# Rattus norvegicus Lbr – Delta(14)-sterol reductase LBR

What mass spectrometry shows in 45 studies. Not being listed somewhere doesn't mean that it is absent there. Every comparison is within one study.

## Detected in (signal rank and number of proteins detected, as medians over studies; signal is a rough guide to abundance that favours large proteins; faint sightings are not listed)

• PC12 cells; no. 800 of 3600 (1 study)
• lung; no. 1100 of 5100 (3 studies, 820 to 1600)
• thymus; no. 980 of 3800 (1 study)
• heart primordium; no. 1400 of 7200 (1 study)
• glomerulus; no. 1300 of 6200 (1 study)
• spermatocytes; no. 1100 of 4300 (1 study)
• spleen; no. 840 of 2600 (1 study)
• primitive heart tube; no. 1400 of 7100 (1 study)
• NR8383 cells; no. 1000 of 3700 (2 studies, 830 to 1200)
• INS-1 832/13 cells; no. 1100 of 3200 (1 study)
• blood; no. 750 of 1400 (1 study)
• skeletal muscle; no. 1200 of 3400 (1 study)
• Sertoli cells; no. 1500 of 4400 (1 study)
• astrocytes; no. 1400 of 3700 (1 study)
• cultured neuronal cells; no. 1800 of 6300 (1 study)
• testis; no. 1200 of 2900 (3 studies, 1200 to 1500)
• spermatids; no. 1500 of 4200 (1 study)
• kidney; no. 1900 of 6200 (4 studies, 1800 to 3200)
• heart ventricle; no. 1100 of 2100 (1 study)
• C6 cells; no. 920 of 1300 (1 study)
• kidney tubules; no. 2200 of 5900 (1 study)
• atrial cardiomyocytes; no. 2000 of 4400 (1 study)
• heart left ventricle; no. 2000 of 3600 (2 studies, 1900 to 2200)
• bone marrow mesenchymal stromal cells; no. 2900 of 7300 (1 study)
• right atrium; no. 2600 of 5700 (1 study)
• heart; no. 2500 of 5500 (4 studies, 1400 to 2800)
• INS-1 cells; no. 2500 of 5000 (1 study)
• left atrium; no. 2600 of 5600 (1 study)
• frontal cortex; no. 2900 of 6700 (1 study)
• submandibular gland; no. 2500 of 4700 (1 study)
• right ventricle; no. 2700 of 5300 (1 study)
• left ventricle; no. 2800 of 5400 (1 study)
• spinal cord; no. 3000 of 6200 (3 studies, 1600 to 3800)
• RCS cells; no. 2300 of 3400 (1 study)
• INS-1E cells; no. 4100 of 10000 (1 study)
• cardiomyocytes; no. 2900 of 4800 (2 studies, 2800 to 3000)
• cerebellar white matter; no. 3100 of 4900 (1 study)
• cerebellum molecular layer; no. 3300 of 5100 (1 study)
• trigeminal ganglion; no. 3300 of 4800 (1 study)

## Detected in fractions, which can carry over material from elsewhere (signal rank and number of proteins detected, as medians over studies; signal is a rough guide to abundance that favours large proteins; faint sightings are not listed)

• NCI-H358 cells in decellularized lung scaffold, extracellular matrix extract (Homo sapiens with Rattus norvegicus); no. 460 of 3000 (1 study)
• spermatids, manchette; no. 420 of 1700 (1 study)
• L6 myoblasts, membranes; no. 910 of 6200 (1 study)
• INS-1E cells, nucleus; no. 1400 of 9300 (1 study)

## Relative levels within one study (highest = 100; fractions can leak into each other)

• spleen 100, lung 72, testis 38, heart 32, down to liver 13
• lung 100, testis 61, skeletal muscle 55, kidney 40
• fractions of INS-1E cells: nucleus 100, membranes 20, whole 17

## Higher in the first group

• colonic epithelial cells isolated from male Wistar Munich rats; bile acid diet (1% w/w, 10 days) vs control diet: 1.6-fold (n=5)
• T10 spinal cord tissue of adult female rats; spinal cord injury vs sham-operated control: 9.4-fold (n=3)

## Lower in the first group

• ventricular heart tissue of 3-week-old rats; Rbm20 knockout vs wild type: 1.6-fold (n=8)
• membrane-enriched fraction of rat L6 myoblast cell line differentiated into myotubes; 3 days of differentiation vs undifferentiated myoblasts: 2-fold (n=3)
• membrane-enriched fraction of rat L6 myoblast cell line differentiated into myotubes; 7-day myotubes vs undifferentiated myoblasts: 2.4-fold (n=3)

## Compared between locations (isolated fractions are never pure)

• femoral bone tissue of rats; defect callus with scaffold vs contralateral bone, non-diabetic rats, 21 days: 1.8-fold lower (n=4)
• Rattus norvegicus INS-1E cells; nucleus vs total lysate: 5.6-fold higher (n=3)
• Rattus norvegicus; kidney vs lung: 2.8-fold lower (n=8, technical repeats)
• Rattus norvegicus; tubules vs glomeruli, after ex vivo perifusion: 2.4-fold lower (n=3)
• Rattus norvegicus; lung vs kidney: 2.4-fold higher (n=4)
• Rattus norvegicus; testis vs kidney: 1.6-fold higher (n=4)